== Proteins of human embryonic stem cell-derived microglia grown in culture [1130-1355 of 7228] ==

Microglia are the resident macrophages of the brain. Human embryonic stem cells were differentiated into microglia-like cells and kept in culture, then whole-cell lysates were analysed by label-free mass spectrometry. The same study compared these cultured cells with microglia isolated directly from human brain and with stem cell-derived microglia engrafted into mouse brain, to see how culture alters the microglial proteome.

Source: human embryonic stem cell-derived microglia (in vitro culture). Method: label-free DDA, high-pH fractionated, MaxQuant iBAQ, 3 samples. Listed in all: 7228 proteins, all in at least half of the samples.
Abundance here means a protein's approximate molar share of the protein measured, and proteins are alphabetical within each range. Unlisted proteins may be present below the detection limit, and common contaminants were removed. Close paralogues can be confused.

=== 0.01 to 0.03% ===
ABI1 – Abl interactor 1 [Q8IZP0]
ABR – Active breakpoint cluster region-related protein [Q12979]
ACOX1 – Peroxisomal acyl-coenzyme A oxidase 1 [Q15067]
AHSA1 – Activator of 90 kDa heat shock protein ATPase homolog 1 [O95433]
AK1 – Adenylate kinase isoenzyme 1 [P00568]
ALDH16A1 – Aldehyde dehydrogenase family 16 member A1 [Q8IZ83]
ALYREF – THO complex subunit 4 [Q86V81]
AP3B1 – AP-3 complex subunit beta-1 [O00203]
AP3D1 – AP-3 complex subunit delta-1 [O14617]
ARFIP1 – Arfaptin-1 [P53367]
ARHGAP25 – Rho GTPase-activating protein 25 [P42331]
ARL8B – ADP-ribosylation factor-like protein 8B [Q9NVJ2]
ATL3 – Atlastin-3 [Q6DD88]
ATP5IF1 – ATPase inhibitor, mitochondrial [Q9UII2]
BAX – Apoptosis regulator BAX [Q07812]
CARHSP1 – Calcium-regulated heat-stable protein 1 [Q9Y2V2]
CD163 – Scavenger receptor cysteine-rich type 1 protein M130 [Q86VB7]
CD276 – CD276 antigen [Q5ZPR3]
CD44 – CD44 antigen [P16070]
CDK5 – Cyclin-dependent kinase 5 [Q00535]
CMPK2 – UMP-CMP kinase 2, mitochondrial [Q5EBM0]
COX7A2L – Cytochrome c oxidase subunit 7A2-like, mitochondrial [O14548]
DAZAP1 – DAZ-associated protein 1 [Q96EP5]
DCTN1 – Dynactin subunit 1 [Q14203]
DDX1 – ATP-dependent RNA helicase DDX1 [Q92499]
DDX19A – ATP-dependent RNA helicase DDX19A [Q9NUU7]
DENR – Density-regulated protein [O43583]
DHRS7 – Dehydrogenase/reductase SDR family member 7 [Q9Y394]
DHX15 – ATP-dependent RNA helicase DHX15 [O43143]
DNM1L – Dynamin-1-like protein [O00429]
DNPH1 – 5-hydroxymethyl-dUMP N-hydrolase [O43598]
DYNC1I2 – Cytoplasmic dynein 1 intermediate chain 2 [Q13409]
DYNC1LI1 – Cytoplasmic dynein 1 light intermediate chain 1 [Q9Y6G9]
ECHDC1 – Ethylmalonyl-CoA decarboxylase [Q9NTX5]
EEA1 – Early endosome antigen 1 [Q15075]
EIF3B – Eukaryotic translation initiation factor 3 subunit B [P55884]
EIF3F – Eukaryotic translation initiation factor 3 subunit F [O00303]
EIF3J – Eukaryotic translation initiation factor 3 subunit J [O75822]
EMD – Emerin [P50402]
ENOPH1 – Enolase-phosphatase E1 [Q9UHY7]
ENSA – Alpha-endosulfine [O43768]
ERAP1 – Endoplasmic reticulum aminopeptidase 1 [Q9NZ08]
FKBP2 – Peptidyl-prolyl cis-trans isomerase FKBP2 [P26885]
FLOT2 – Flotillin-2 [Q14254]
FUCA2 – Plasma alpha-L-fucosidase [Q9BTY2]
G3BP1 – Ras GTPase-activating protein-binding protein 1 [Q13283]
GBE1 – 1,4-alpha-glucan-branching enzyme [Q04446]
GDI1 – Rab GDP dissociation inhibitor alpha [P31150]
GFPT1 – Glutamine--fructose-6-phosphate aminotransferase [isomerizing] 1 [Q06210]
GLIPR2 – Golgi-associated plant pathogenesis-related protein 1 [Q9H4G4]
GLUL – Glutamine synthetase [P15104]
GUSB – Beta-glucuronidase [P08236]
H2AC21 – Histone H2A type 2-B [Q8IUE6]
HCK – Tyrosine-protein kinase HCK [P08631]
HDLBP – Vigilin [Q00341]
HSD17B11 – Estradiol 17-beta-dehydrogenase 11 [Q8NBQ5]
IFIT3 – Interferon-induced protein with tetratricopeptide repeats 3 [O14879]
IL4I1 – L-amino-acid oxidase [Q96RQ9]
LMAN1 – Protein ERGIC-53 [P49257]
LMNB2 – Lamin-B2 [Q03252]
LPCAT2 – Lysophosphatidylcholine acyltransferase 2 [Q7L5N7]
MAP1S – Microtubule-associated protein 1S [Q66K74]
MAPK14 – Mitogen-activated protein kinase 14 [Q16539]
MEX3D – RNA-binding protein MEX3D [Q86XN8]
MFSD1 – Lysosomal dipeptide transporter MFSD1 [Q9H3U5]
MGST1 – Microsomal glutathione S-transferase 1 [P10620]
MMP12 – Macrophage metalloelastase [P39900]
MT-CO3 – Cytochrome c oxidase subunit 3 [P00414]
MTPN – Myotrophin [P58546]
MYOF – Myoferlin [Q9NZM1]
NCF1/NCF1B/NCF1C – Neutrophil cytosol factor 1 [P14598]
NDUFA5 – NADH dehydrogenase [ubiquinone] 1 alpha subcomplex subunit 5 [Q16718]
NDUFS2 – NADH dehydrogenase [ubiquinone] iron-sulfur protein 2, mitochondrial [O75306]
NDUFS6 – NADH dehydrogenase [ubiquinone] iron-sulfur protein 6, mitochondrial [O75380]
NDUFV1 – NADH dehydrogenase [ubiquinone] flavoprotein 1, mitochondrial [P49821]
NDUFV2 – NADH dehydrogenase [ubiquinone] flavoprotein 2, mitochondrial [P19404]
NIPSNAP3A – Protein NipSnap homolog 3A [Q9UFN0]
NOP56 – Nucleolar protein 56 [O00567]
NUDC – Nuclear migration protein nudC [Q9Y266]
OAS2 – 2'-5'-oligoadenylate synthase 2 [P29728]
OAT – Ornithine aminotransferase, mitochondrial [P04181]
PAFAH1B3 – Platelet-activating factor acetylhydrolase IB subunit alpha1 [Q15102]
PAPSS1 – Bifunctional 3'-phosphoadenosine 5'-phosphosulfate synthase 1 [O43252]
PCBD1 – Pterin-4-alpha-carbinolamine dehydratase [P61457]
PCNA – Proliferating cell nuclear antigen [P12004]
PCYOX1 – Prenylcysteine oxidase 1 [Q9UHG3]
PDCD10 – Programmed cell death protein 10 [Q9BUL8]
PDCD5 – Programmed cell death protein 5 [O14737]
PDLIM5 – PDZ and LIM domain protein 5 [Q96HC4]
PECAM1 – Platelet endothelial cell adhesion molecule [P16284]
PFDN1 – Prefoldin subunit 1 [O60925]
PFDN2 – Prefoldin subunit 2 [Q9UHV9]
PFDN4 – Prefoldin subunit 4 [Q9NQP4]
PGRMC2 – Membrane-associated progesterone receptor component 2 [O15173]
PPA1 – Inorganic pyrophosphatase [Q15181]
PPA2 – Inorganic pyrophosphatase 2, mitochondrial [Q9H2U2]
PPP1R2/PPP1R2B – Protein phosphatase inhibitor 2 [P41236]
PPP1R7 – Protein phosphatase 1 regulatory subunit 7 [Q15435]
PRKACA – cAMP-dependent protein kinase catalytic subunit alpha [P17612]
PSMB4 – Proteasome subunit beta type-4 [P28070]
PSMC3 – 26S proteasome regulatory subunit 6A [P17980]
PSME3 – Proteasome activator complex subunit 3 [P61289]
RAB13 – Ras-related protein Rab-13 [P51153]
RAB18 – Ras-related protein Rab-18 [Q9NP72]
RAB5B – Ras-related protein Rab-5B [P61020]
RCC2 – Protein RCC2 [Q9P258]
RDX – Radixin [P35241]
ROMO1 – Reactive oxygen species modulator 1 [P60602]
RP2 – Protein XRP2 [O75695]
RPS6KA1 – Ribosomal protein S6 kinase alpha-1 [Q15418]
RRAGB – Ras-related GTP-binding protein B [Q5VZM2]
RSL1D1 – Ribosomal L1 domain-containing protein 1 [O76021]
RUVBL2 – RuvB-like 2 [Q9Y230]
S100A8 – Protein S100-A8 [P05109]
SACM1L – Phosphatidylinositol-3-phosphatase SAC1 [Q9NTJ5]
SCCPDH – Saccharopine dehydrogenase-like oxidoreductase [Q8NBX0]
SDHB – Succinate dehydrogenase [ubiquinone] iron-sulfur subunit, mitochondrial [P21912]
SGPL1 – Sphingosine-1-phosphate lyase 1 [O95470]
SH3GL1 – Endophilin-A2 [Q99961]
SLC15A3 – Solute carrier family 15 member 3 [Q8IY34]
SLC17A5 – Sialin [Q9NRA2]
SLC25A20 – Mitochondrial carnitine/acylcarnitine carrier protein [O43772]
SNRNP70 – U1 small nuclear ribonucleoprotein 70 kDa [P08621]
SNRPC – U1 small nuclear ribonucleoprotein C [P09234]
SNX27 – Sorting nexin-27 [Q96L92]
SPPL2A – Signal peptide peptidase-like 2A [Q8TCT8]
SPR – Sepiapterin reductase [P35270]
SRP9 – Signal recognition particle 9 kDa protein [P49458]
SRPRB – Signal recognition particle receptor subunit beta [Q9Y5M8]
SRSF5 – Serine/arginine-rich splicing factor 5 [Q13243]
STT3A – Dolichyl-diphosphooligosaccharide--protein glycosyltransferase subunit STT3A [P46977]
SUCLA2 – Succinate--CoA ligase [ADP-forming] subunit beta, mitochondrial [Q9P2R7]
TAX1BP3 – Tax1-binding protein 3 [O14907]
TMEM109 – Voltage-gated monoatomic cation channel TMEM109 [Q9BVC6]
TMPO – Lamina-associated polypeptide 2, isoform alpha [P42166]
TPP2 – Tripeptidyl-peptidase 2 [P29144]
TRIM4 – E3 ubiquitin-protein ligase TRIM4 [Q9C037]
TST – Thiosulfate sulfurtransferase [Q16762]
TYROBP – TYRO protein tyrosine kinase-binding protein [O43914]
USP5 – Ubiquitin carboxyl-terminal hydrolase 5 [P45974]
VCL – Vinculin [P18206]
VTA1 – Vacuolar protein sorting-associated protein VTA1 homolog [Q9NP79]
WAS – Actin nucleation-promoting factor WAS [P42768]
WASF2 – Actin-binding protein WASF2 [Q9Y6W5]
XPNPEP1 – Xaa-Pro aminopeptidase 1 [Q9NQW7]

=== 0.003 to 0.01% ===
AGPS – Alkyldihydroxyacetonephosphate synthase, peroxisomal [O00116]
AIMP2 – Aminoacyl tRNA synthase complex-interacting multifunctional protein 2 [Q13155]
AMPD3 – AMP deaminase 3 [Q01432]
AP3S1 – AP-3 complex subunit sigma-1 [Q92572]
APOL2 – Apolipoprotein L2 [Q9BQE5]
APOO – MICOS complex subunit MIC26 [Q9BUR5]
ARHGAP18 – Rho GTPase-activating protein 18 [Q8N392]
ARRB2 – Beta-arrestin-2 [P32121]
BUB3 – Mitotic checkpoint protein BUB3 [O43684]
CCL1 – C-C motif chemokine 1 [P22362]
CHMP3 – Charged multivesicular body protein 3 [Q9Y3E7]
CHP1 – Calcineurin B homologous protein 1 [Q99653]
CNRIP1 – CB1 cannabinoid receptor-interacting protein 1 [Q96F85]
COMT – Catechol O-methyltransferase [P21964]
COX5B – Cytochrome c oxidase subunit 5B, mitochondrial [P10606]
CPOX – Oxygen-dependent coproporphyrinogen-III oxidase, mitochondrial [P36551]
CRYL1 – Lambda-crystallin homolog [Q9Y2S2]
CSNK2A1/CSNK2A3 – Casein kinase II subunit alpha [P68400]
DDB1 – DNA damage-binding protein 1 [Q16531]
DDX6 – Probable ATP-dependent RNA helicase DDX6 [P26196]
DTYMK – Thymidylate kinase [P23919]
EIF2B1 – Translation initiation factor eIF2B subunit alpha [Q14232]
EIF3D – Eukaryotic translation initiation factor 3 subunit D [O15371]
EIF3E – Eukaryotic translation initiation factor 3 subunit E [P60228]
EIF3H – Eukaryotic translation initiation factor 3 subunit H [O15372]
EIF3K – Eukaryotic translation initiation factor 3 subunit K [Q9UBQ5]
EIF3M – Eukaryotic translation initiation factor 3 subunit M [Q7L2H7]
EWSR1 – RNA-binding protein EWS [Q01844]
FHL3 – Four and a half LIM domains protein 3 [Q13643]
FKBP15 – FK506-binding protein 15 [Q5T1M5]
GGCT – Gamma-glutamylcyclotransferase [O75223]
GGH – Gamma-glutamyl hydrolase [Q92820]
GLA – Alpha-galactosidase A [P06280]
GSPT1 – Eukaryotic peptide chain release factor GTP-binding subunit ERF3A [P15170]
H2AZ2/H2AZ1 – Histone H2A.V [Q71UI9]
HAGH – Hydroxyacylglutathione hydrolase, mitochondrial [Q16775]
IARS1 – Isoleucine--tRNA ligase, cytoplasmic [P41252]
IFT25 – Intraflagellar transport protein 25 homolog [Q9Y547]
ITGAM – Integrin alpha-M [P11215]
IVD – Isovaleryl-CoA dehydrogenase, mitochondrial [P26440]
LETM1 – Mitochondrial proton/calcium exchanger protein [O95202]
LRRC25 – Leucine-rich repeat-containing protein 25 [Q8N386]
LSM8 – U6 snRNA-associated Sm-like protein LSm8 [O95777]
LYRM7 – Complex III assembly factor LYRM7 [Q5U5X0]
MAPK13 – Mitogen-activated protein kinase 13 [O15264]
NAP1L4 – Nucleosome assembly protein 1-like 4 [Q99733]
PABPN1 – Polyadenylate-binding protein 2 [Q86U42]
PCYT1A – Choline-phosphate cytidylyltransferase A [P49585]
PHPT1 – 14 kDa phosphohistidine phosphatase [Q9NRX4]
PITPNB – Phosphatidylinositol transfer protein beta isoform [P48739]
PLSCR1 – Phospholipid scramblase 1 [O15162]
PRKCD – Protein kinase C delta type [Q05655]
PTPN1 – Tyrosine-protein phosphatase non-receptor type 1 [P18031]
PURB – Transcriptional regulator protein Pur-beta [Q96QR8]
RAB5A – Ras-related protein Rab-5A [P20339]
RANGAP1 – Ran GTPase-activating protein 1 [P46060]
RUVBL1 – RuvB-like 1 [Q9Y265]
S100B – Protein S100-B [P04271]
SBDS – Ribosome maturation protein SBDS [Q9Y3A5]
SLC25A19 – Mitochondrial thiamine pyrophosphate carrier [Q9HC21]
SLC35F6 – Solute carrier family 35 member F6 [Q8N357]
SLC67A1 – Solute carrier family 67 member A1 [Q96BI1]
SMAP – Small acidic protein [O00193]
SORD – Sorbitol dehydrogenase [Q00796]
SPCS3 – Signal peptidase complex subunit 3 [P61009]
SPNS1 – Protein spinster homolog 1 [Q9H2V7]
SRP72 – Signal recognition particle subunit SRP72 [O76094]
SRSF2 – Serine/arginine-rich splicing factor 2 [Q01130]
SSR3 – Translocon-associated protein subunit gamma [Q9UNL2]
SUMO1 – Small ubiquitin-related modifier 1 [P63165]
TBCB – Tubulin-folding cofactor B [Q99426]
TMEM63A – Mechanosensitive cation channel TMEM63A [O94886]
TMT1A – Thiol S-methyltransferase TMT1A [Q9H8H3]
TNFSF12/TNFSF13 – Tumor necrosis factor ligand superfamily member 12 [O43508]
TOMM20 – Mitochondrial import receptor subunit TOM20 homolog [Q15388]
TOMM70 – Mitochondrial import receptor subunit TOM70 [O94826]
TP53I3 – Quinone oxidoreductase PIG3 [Q53FA7]
TRAM1 – Translocating chain-associated membrane protein 1 [Q15629]
VAPB – Vesicle-associated membrane protein-associated protein B/C [O95292]
VTI1B – Vesicle transport through interaction with t-SNAREs homolog 1B [Q9UEU0]
XPO1 – Exportin-1 [O14980]